== Proteins in a dense iodixanol gradient fraction from Phytophthora infestans mycelium [1-292 of 5550] ==

Mycelium of the potato late blight oomycete Phytophthora infestans was grown in liquid culture and ground. The cleared extract was separated by flotation on an iodixanol density gradient to isolate intracellular vesicles. The strain carries two secreted effector proteins tagged with mCherry and mCitrine, which were used to track vesicles. This is the dense sixth fraction, which holds little of the tagged effectors and few vesicle-like structures, so it represents free proteins, complexes and debris that did not float.

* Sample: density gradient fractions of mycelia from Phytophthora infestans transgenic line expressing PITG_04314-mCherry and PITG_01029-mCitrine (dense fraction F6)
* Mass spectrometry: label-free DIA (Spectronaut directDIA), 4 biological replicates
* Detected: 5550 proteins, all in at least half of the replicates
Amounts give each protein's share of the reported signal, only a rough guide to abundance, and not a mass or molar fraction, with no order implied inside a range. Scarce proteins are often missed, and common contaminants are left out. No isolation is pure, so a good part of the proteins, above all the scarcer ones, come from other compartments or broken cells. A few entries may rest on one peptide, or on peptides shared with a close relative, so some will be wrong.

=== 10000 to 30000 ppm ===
* PITG_00443, 40S ribosomal protein S6
* PITG_01833, 60S ribosomal protein L13, putative
* PITG_03178, 60S ribosomal protein L9
* PITG_03221, 40S ribosomal protein S18
* PITG_03294, 60S ribosomal protein L6, putative
* PITG_03477, 60S ribosomal protein L7a-2
* PITG_04640, translation elongation factor 1-alpha, putative
* PITG_06995, 60S ribosomal protein L4
* PITG_07269, 60S ribosomal protein L7
* PITG_08959, 40S ribosomal protein S3-3
* PITG_10887, 40S ribosomal protein S11
* PITG_10922, fatty acid synthase subunit alpha, putative
* PITG_11766, 40S ribosomal protein S3a
* PITG_11913, heat shock cognate 70 kDa protein
* PITG_13500, 40S ribosomal protein S4
* PITG_14913, 40S ribosomal protein S16
* PITG_15723, 60S ribosomal protein L14, putative
* PITG_18052, 60S ribosomal protein L3
* PITG_18720, ATP-citrate synthase
* PITG_19121, 60S ribosomal protein L10
* PITG_20188, 60S ribosomal protein L5

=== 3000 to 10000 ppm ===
* PITG_00179, 40S ribosomal protein S12, putative
* PITG_00266, 40S ribosomal protein S10
* PITG_01042, 60S ribosomal protein L22, putative
* PITG_01248, polyadenylate-binding protein 1-B
* PITG_01940, triosephosphate isomerase/glyceraldehyde-3-phosphate dehydrogenase, putative
* PITG_01943, 60S ribosomal protein L23
* PITG_02053, 40S ribosomal protein S8-2
* PITG_02578, 60S ribosomal protein L15-1
* PITG_02694, 60S ribosomal protein L23a
* PITG_02785, fructose-bisphosphate aldolase
* PITG_03239, 60S ribosomal protein L27
* PITG_03277, pyruvate dehydrogenase E1 component subunit alpha
* PITG_03353, 60S ribosomal protein L17-2
* PITG_04843, 60S ribosomal protein L13, putative
* PITG_06415, heat shock protein 90
* PITG_06595, ATP synthase subunit beta, putative
* PITG_06771, 40S ribosomal protein S24, putative
* PITG_06799, ribosomal protein L27
* PITG_07046, major vault protein
* PITG_07173, 40S ribosomal protein S15
* PITG_07400, 2,3-bisphosphoglycerate-dependent phosphoglycerate mutase
* PITG_08809, 60S ribosomal protein L12, putative
* PITG_09345, 40S ribosomal protein S5-2
* PITG_09431, 40S ribosomal protein S19-3
* PITG_09526, transcription factor BTF3-like protein
* PITG_09540, 60S ribosomal protein L19-1
* PITG_09563, 40S ribosomal protein S9-1
* PITG_10146, 40S ribosomal protein S2
* PITG_10263, 60S ribosomal protein L37a, putative
* PITG_10827, nuclease, putative
* PITG_10863, 60S ribosomal protein L32-1
* PITG_10941, elongation factor 2
* PITG_11099, 60S ribosomal protein L18-2
* PITG_11110, eukaryotic translation initiation factor 2 subunit 3
* PITG_11244, heat shock 70 kDa protein
* PITG_12947, 40S ribosomal protein S23, putative
* PITG_13014, proliferation-associated protein, metalloprotease family M24X, putative
* PITG_13312, 40S ribosomal protein S25, putative
* PITG_14850, 40S ribosomal protein S7
* PITG_15117, actin-like protein
* PITG_15359, dihydrolipoyl dehydrogenase 1, mitochondrial precursor
* PITG_15407, ribosomal protein L34
* PITG_16198, 60S ribosomal protein L18a
* PITG_16757, 40S ribosomal protein S15a
* PITG_17093, 60S ribosomal protein L24, putative
* PITG_17261, 60S acidic ribosomal protein P0
* PITG_18025, fatty acid synthase subunit alpha, putative
* PITG_18316, phospholipid hydroperoxide glutathione peroxidase, putative
* PITG_19008, nascent polypeptide-associated complex subunit alpha-like protein, putative
* PITG_19161, pyruvate dehydrogenase E1 component subunit beta
* PITG_19999, 40S ribosomal protein S14
* PITG_20264, 40S ribosomal protein S13
* PITG_22135, 60S ribosomal protein L10a-1

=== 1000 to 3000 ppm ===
* PITG_00229, 26S protease regulatory subunit S10B
* PITG_00397, eukaryotic translation initiation factor 3 subunit C, putative
* PITG_00471, pyridoxal biosynthesis lyase pdxS
* PITG_00527, luminal-binding protein 3 precursor
* PITG_00585, peroxiredoxin-like protein
* PITG_00613, 26S protease regulatory subunit 8
* PITG_00850, thioredoxin-dependent peroxide reductase, putative
* PITG_00879, 60S ribosomal protein L30, putative
* PITG_00910, EF-1 guanine nucleotide exchange domain-containing protein, putative
* PITG_01072, 5-methlytetrahydropteroyltriglutamate- homocysteine methyltransferease
* PITG_01535, myosin-like protein
* PITG_01599, coronin-like protein, putative
* PITG_01752, transketolase
* PITG_01797, 26S protease regulatory subunit 6A-A
* PITG_01922, 40S ribosomal protein SA
* PITG_02022, clathrin heavy chain
* PITG_02586, conserved hypothetical protein
* PITG_02786, fructose-bisphosphate aldolase
* PITG_02856, DEAD/DEAH box RNA helicase, putative
* PITG_03081, 26S proteasome non-ATPase regulatory subunit 2
* PITG_03235, 60S ribosomal protein L35a-4
* PITG_03460, seryl-tRNA synthetase
* PITG_03550, histone H2B
* PITG_03552, histone H4
* PITG_03698, enolase
* PITG_03712, elongation factor 3, putative
* PITG_03762, 60S ribosomal protein L38, putative
* PITG_03916, ribosomal protein L28, putative
* PITG_04457, tripeptidyl-peptidase, putative
* PITG_04868, ADP/ATP translocase, putative
* PITG_05240, casein kinase, putative
* PITG_05405, arginyl-tRNA synthetase, putative
* PITG_05636, transaldolase
* PITG_06108, dihydrolipoyllysine-residue acetyltransferase component of pyruvate dehydrogenase complex, putative
* PITG_06237, 60S ribosomal protein L8, putative
* PITG_06482, eukaryotic translation initiation factor 3 subunit, putative
* PITG_06693, trifunctional enzyme subunit alpha, putative
* PITG_07024, inosine-5'-monophosphate dehydrogenase 2
* PITG_07056, isocitrate dehydrogenase, mitochondrial precursor
* PITG_07300, 60S ribosomal protein L35
* PITG_07308, rRNA 2'-O-methyltransferase fibrillarin, putative
* PITG_07671, NADP-specific glutamate dehydrogenase, putative
* PITG_08234, DnaJ subfamily C member 2 protein
* PITG_08346, carbohydrate-binding protein, putative
* PITG_08579, isoleucyl-tRNA synthetase
* PITG_08703, conserved hypothetical protein
* PITG_08761, nucleoside diphosphate kinase B
* PITG_09402, phosphoglycerate kinase
* PITG_09404, myosin-like protein
* PITG_10032, 6-phosphogluconate dehydrogenase
* PITG_10169, 26S protease regulatory subunit 7
* PITG_10193, ubiquitin, putative
* PITG_10210, phosphoenolpyruvate carboxykinase
* PITG_10916, eukaryotic translation initiation factor 3, putative
* PITG_10974, elongation factor 1-gamma, putative
* PITG_11111, leucyl-tRNA synthetase, cytoplasmic, putative
* PITG_12185, 26S protease regulatory subunit 4
* PITG_12483, eukaryotic translation initiation factor 3, putative
* PITG_12745, 40S ribosomal protein S17, putative
* PITG_13116, triosephosphate isomerase
* PITG_13371, 60S ribosomal protein L31, putative
* PITG_13448, formate dehydrogenase
* PITG_13676, conserved hypothetical protein
* PITG_13681, 40S ribosomal protein S26, putative
* PITG_13713, MICAL-like protein
* PITG_14008, conserved hypothetical protein
* PITG_14456, glutamyl-tRNA synthetase, putative
* PITG_14696, serine hydroxymethyltransferase 1, mitochondrial precursor
* PITG_15358, calreticulin precursor
* PITG_15492, peroxiredoxin-2
* PITG_15504, thioredoxin peroxidase, putative
* PITG_15661, GMP reductase 2
* PITG_15697, 60S ribosomal protein L11, putative
* PITG_15786, heat shock 70 kDa protein, mitochondrial precursor
* PITG_16047, triosephosphate isomerase/glyceraldehyde-3-phosphate dehydrogenase, putative
* PITG_16671, 26S proteasome non-ATPase regulatory subunit 3
* PITG_17240, eukaryotic translation initiation factor 3 subunit E-interacting protein, putative
* PITG_17406, enoyl-CoA hydratase, mitochondrial precursor
* PITG_18414, phosphoglucomutase
* PITG_18446, 26S protease regulatory subunit 6B
* PITG_18706, acetyl-CoA carboxylase, putative
* PITG_18718, GTP-binding nuclear protein spi1
* PITG_18731, 26S proteasome non-ATPase regulatory subunit, putative
* PITG_20386, eukaryotic translation initiation factor 5B
* PITG_21010, eukaryotic translation initiation factor 3 subunit, putative
* PITG_21378, protein disulfide-isomerase, putative
* PITG_21393, eukaryotic translation initiation factor 3 subunit A, putative
* PITG_22406, conserved hypothetical protein

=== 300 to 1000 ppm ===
* PITG_00014, 26S proteasome non-ATPase regulatory subunit 13, putative
* PITG_00462, pseudouridylate synthase, putative
* PITG_00571, bifunctional purine biosynthesis protein PURH, putative
* PITG_00631, conserved hypothetical protein
* PITG_00633, proteasome subunit alpha type-7, threonine protease family T01A, putative
* PITG_00804, T-complex protein 1 subunit delta
* PITG_00921, phospholipase D, Pi-PLD-like-1
* PITG_00941, 60S ribosomal protein L21-1
* PITG_01036, phenylalanyl-tRNA synthetase alpha chain
* PITG_01208, trifunctional enzyme subunit beta, mitochondrial precursor
* PITG_01477, myosin-like protein
* PITG_01498, ATP-binding cassette sub-family F member 2
* PITG_01700, inositol-3-phosphate synthase, putative
* PITG_01846, actin-related protein 2/3 complex subunit, putative
* PITG_01862, glucose-6-phosphate isomerase
* PITG_02039, EF-1 guanine nucleotide exchange domain-containing protein, putative
* PITG_02049, citrate synthase, mitochondrial precursor
* PITG_02255, histone H1, putative
* PITG_02256, aspartate aminotransferase, mitochondrial precursor
* PITG_02267, coatomer subunit beta, putative
* PITG_02339, 26S proteasome non-ATPase regulatory subunit 12, putative
* PITG_02526, dynein heavy chain
* PITG_02567, T-complex protein 1 subunit alpha
* PITG_02853, 3,2-trans-enoyl-CoA isomerase, mitochondrial precursor
* PITG_03098, carbamoyl-phosphate synthase
* PITG_03333, conserved hypothetical protein
* PITG_03424, GTPase, putative
* PITG_03486, conserved hypothetical protein
* PITG_03546, hsp70-like protein
* PITG_03551, histone H3
* PITG_03598, 6-phosphofructokinase, putative
* PITG_03661, cysteinyl-tRNA synthetase, putative
* PITG_03724, pyruvate, phosphate dikinase, putative
* PITG_03956, conserved hypothetical protein
* PITG_03993, eukaryotic translation initiation factor 3 subunit H, putative
* PITG_04125, glycosyl transferase, putative
* PITG_04470, Argonaute1 (AGO1)
* PITG_04522, peptidyl-prolyl cis-trans isomerase
* PITG_05264, 10 kDa chaperonin
* PITG_05301, translation elongation factor 1-alpha, putative
* PITG_05367, translational activator GCN1, putative
* PITG_05534, nucleolar protein Nop56
* PITG_05542, 3-hydroxyacyl-CoA dehydrogenase, putative
* PITG_06203, conserved hypothetical protein
* PITG_06427, serine hydroxymethyltransferase, mitochondrial precursor
* PITG_06440, eukaryotic translation initiation factor 2A, putative
* PITG_06448, pyruvate carboxylase, mitochondrial precursor
* PITG_06450, myosin-like protein
* PITG_06649, adenylyl cyclase-associated protein, putative
* PITG_07328, manganese superoxide dismutase
* PITG_07792, ATP synthase subunit delta', putative
* PITG_07885, eukaryotic translation initiation factor 2 subunit alpha
* PITG_07903, 26S proteasome non-ATPase regulatory subunit, putative
* PITG_07985, myosin-like protein
* PITG_08425, endothelin-converting enzyme 1, metalloprotease family M13, putative
* PITG_08445, cystathionine gamma-lyase
* PITG_08591, actin-depolymerizing factor, putative
* PITG_08676, 26S proteasome non-ATPase regulatory subunit 14, putative
* PITG_08744, long-chain-fatty-acid-CoA ligase
* PITG_09289, eukaryotic translation initiation factor 3 subunit F, putative
* PITG_09432, nucleolar protein NOP5
* PITG_09450, conserved hypothetical protein
* PITG_09504, methionine aminopeptidase, putative
* PITG_09556, guanine nucleotide-binding protein subunit beta-2-like protein
* PITG_09596, nucleoside diphosphate kinase B
* PITG_09726, phosphoribosylaminoimidazole carboxylase
* PITG_09793, small cysteine rich protein SCR108
* PITG_09846, prolyl-tRNA synthetase, putative
* PITG_10883, 26S proteasome non-ATPase regulatory subunit, putative
* PITG_10926, fatty acid synthase subunit alpha, putative
* PITG_10942, conserved hypothetical protein
* PITG_10972, thioredoxin-like protein
* PITG_11046, creatine kinase B-type
* PITG_11047, T-complex protein 1 subunit eta
* PITG_11063, 26S proteasome non-ATPase regulatory subunit 7
* PITG_11069, villin-like protein
* PITG_11116, NAD-specific glutamate dehydrogenase, putative
* PITG_11198, nucleolar GTP-binding protein 1
* PITG_11329, Annexin (Annexin) Family
* PITG_11425, transcriptional repressor TUP1-like protein
* PITG_11653, conserved hypothetical protein
* PITG_11929, dihydrolipoyllysine-residue acetyltransferase component of pyruvate dehydrogenase complex, putative
* PITG_11966, chaperonin CPN60-1, mitochondrial precursor
* PITG_12122, proteasome subunit alpha type-5, putative
* PITG_12151, aspartyl-tRNA synthetase, putative
* PITG_12161, delta-1-pyrroline-5-carboxylate synthetase
* PITG_12864, asparaginyl-tRNA synthetase
* PITG_13237, alpha-actinin-1, putative
* PITG_13341, 2,4-dienoyl-CoA reductase, mitochondrial precursor
* PITG_13370, conserved hypothetical protein
* PITG_13600, eukaryotic translation initiation factor 3 subunit, putative
* PITG_13614, malate dehydrogenase, mitochondrial precursor
* PITG_13831, tryptophanyl-tRNA synthetase
* PITG_13918, N-terminal acetyltransferase A complex subunit nat1-like protein
* PITG_14721, 12-oxophytodienoate reductase, putative
* PITG_14936, ATP synthase subunit gamma, putative
* PITG_15045, trans-2-enoyl-CoA reductase, putative
* PITG_15476, malate dehydrogenase
* PITG_15526, ATP synthase subunit O, putative
* PITG_15626, superoxide dismutase 2
* PITG_15890, threonine protease family T01A, putative
* PITG_16005, methylmalonate-semialdehyde dehydrogenase, mitochondrial precursor
* PITG_16048, triosephosphate isomerase
* PITG_16058, conserved hypothetical protein
* PITG_16078, conserved hypothetical protein
* PITG_16107, rRNA biogenesis protein rrp5
* PITG_16207, pre-mRNA-splicing helicase BRR2, putative
* PITG_16661, phosphate carrier protein, putative
* PITG_17033, Annexin (Annexin) Family
* PITG_17045, mannitol dehydrogenase, putative
* PITG_17069, coatomer protein complex, putative
* PITG_17674, 5'-3' exoribonuclease 1, putative
* PITG_18048, aconitate hydratase, mitochondrial precursor
* PITG_18100, conserved hypothetical protein
* PITG_18420, protein kinase, putative
* PITG_18437, uricase, putative
* PITG_18545, tetrahydrofolate dehydrogenase
* PITG_18650, proteasomal ubiquitin receptor ADRM1-like protein
* PITG_19017, 14-3-3 protein epsilon
* PITG_19129, ATP-dependent RNA helicase eIF4A, putative
* PITG_19178, 13 kDa ribonucleoprotein-associated protein
* PITG_19180, conserved hypothetical protein
* PITG_19281, ATP-binding cassette sub-family E member 1
* PITG_19854, conserved hypothetical protein
* PITG_19871, cell division control protein 48
* PITG_20795, ribosomal protein
* PITG_20901, voltage-dependent anion-selective channel protein, putative
* PITG_21071, threonyl-tRNA synthetase
* PITG_21398, DEAD/DEAH box RNA helicase, putative
* PITG_22568, nuclease, putative

Ribosomal proteins of both subunits dominate the top of the list, together with translation elongation factors, heat shock cognate 70 and large cytosolic enzymes such as ATP-citrate synthase and fatty acid synthase. This is what a fraction of non-floating ribonucleoprotein particles and soluble complexes should look like.